## I79_018582 (Hsc70-interacting protein) in Cricetulus griseus

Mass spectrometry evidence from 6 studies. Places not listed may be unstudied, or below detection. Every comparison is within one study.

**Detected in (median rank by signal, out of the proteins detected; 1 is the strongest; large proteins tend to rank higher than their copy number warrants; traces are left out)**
* CHO-K1 cells | no. 310 of 4400 (3 studies, 300 to 640)
* V79 cells | no. 430 of 2200 (1 study)
* CHO-K1GS cells | no. 730 of 4700 (1 study)
* CHO cells | no. 800 of 1200 (1 study)

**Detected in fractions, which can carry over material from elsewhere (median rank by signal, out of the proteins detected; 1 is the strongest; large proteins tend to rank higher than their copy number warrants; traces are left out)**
* CHO cells, subcellular fractions pooled | no. 410 of 4600 (1 study)